**Drosophila melanogaster Heat shock 70 kDa protein cognate 1 (Hsc70-1) [P29843]**

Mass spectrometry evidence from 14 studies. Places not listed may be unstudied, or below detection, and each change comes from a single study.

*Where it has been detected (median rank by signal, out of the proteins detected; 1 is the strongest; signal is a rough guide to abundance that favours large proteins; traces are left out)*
* testis: #190 of 5700 (1 study)
* larva: #360 of 5100 (2 studies, 62 to 650)
* flight muscle: #570 of 2200 (1 study)
* head: #890 of 4600 (4 studies, 550 to 3300)
* prepupa: #1400 of 6900 (1 study)
* whole body: #1100 of 3100 (3 studies, 830 to 1300)

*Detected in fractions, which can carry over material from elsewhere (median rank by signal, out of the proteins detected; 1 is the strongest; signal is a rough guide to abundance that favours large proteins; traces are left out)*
* L2-4 cells, cytoplasm: #260 of 3300 (1 study)
* L2-4 cells, chromatin: #300 of 3400 (1 study)
* L2-4 cells, soluble nuclear extract: #310 of 3800 (1 study)
* L2-4 cells, final pellet: #700 of 3300 (1 study)
* L2-4 cells, membranes: #790 of 3900 (1 study)

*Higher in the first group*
* P. entomophila infection (16 h) vs uninfected — dissected guts of adult female Drosophila melanogaster — 4.2× (n=5)

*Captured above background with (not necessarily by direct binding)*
* active TurboID-Rab2 Q65L vs inactive TurboID-Rab2 S20N — streptavidin pull-downs of biotinylated proteins from flies with pan-neuronal expression of TurboID-Rab2 — 2.2× (n=4)
* Shu-FLAG pull-down vs luciferase-FLAG pull-down — anti-FLAG pull-downs from Drosophila melanogaster OSCs expressing Shu-FLAG vs anti-FLAG pull-downs from Drosophila melanogaster OSCs expressing luciferase-FLAG — 2.3× (n=3)